## ORC4 (Origin recognition complex subunit 4) in Saccharomyces cerevisiae

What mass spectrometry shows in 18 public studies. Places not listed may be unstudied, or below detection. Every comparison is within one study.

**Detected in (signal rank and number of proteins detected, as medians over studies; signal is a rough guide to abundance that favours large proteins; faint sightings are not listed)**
  cultured cells [#2500 of 4100 (13 studies, middle half 2200 to 2600)]

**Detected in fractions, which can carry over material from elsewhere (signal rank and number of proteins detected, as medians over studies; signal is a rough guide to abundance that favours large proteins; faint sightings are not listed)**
  cultured cells, chromatin [#900 of 4300 (2 studies, 740 to 1000)]

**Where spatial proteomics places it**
  nucleus [yeast cells]

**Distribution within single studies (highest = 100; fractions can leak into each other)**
  fractions of cultured cells: 24,000 g pellet 100, 78,000 g pellet 95, 12,000 g pellet 81, 6,000 g pellet 70, down to cytosol 14

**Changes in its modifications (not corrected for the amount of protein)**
  S9 phosphorylation (P54791): rapamycin for 1 h vs untreated, in npr1 deletion cells [Saccharomyces cerevisiae cells grown in synthetic dextrose complete medium]: 1.8x higher (n=3)
  S9 phosphorylation (P54791): 8 days of starvation vs exponential growth, both untreated [Saccharomyces cerevisiae cells grown in SD medium]: quantified only in day 8 untreated (n=3)
  S9 phosphorylation (P54791): nitrogen starvation vs exponential growth, wild type [Saccharomyces cerevisiae wild-type cells grown in synthetic dextrose complete medium]: 1.6x higher (n=6)